# Plasmodium falciparum PF3D7_0831700, Heat shock 70 kDa protein

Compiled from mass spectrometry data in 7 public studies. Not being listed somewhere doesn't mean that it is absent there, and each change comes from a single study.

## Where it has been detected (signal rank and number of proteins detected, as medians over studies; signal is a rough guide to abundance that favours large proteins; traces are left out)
- asexual blood stage (Plasmodium falciparum with Homo sapiens)  #9 of 5900 (1 study)
- cultured cells (Plasmodium falciparum with Homo sapiens)  #77 of 2500 (1 study)
- cultured cells  #320 of 3800 (2 studies, 230 to 400)
- gametocytes  #400 of 3300 (2 studies, 15 to 790)
- stage V gametocytes  #610 of 2300 (1 study)

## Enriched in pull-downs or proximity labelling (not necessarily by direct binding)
- Pfs230-FLAG pull-down vs wild-type (untagged) pull-down — anti-FLAG pull-downs from stage V gametocytes of Plasmodium falciparum NF54/iGP2 — 4.2x (n=3)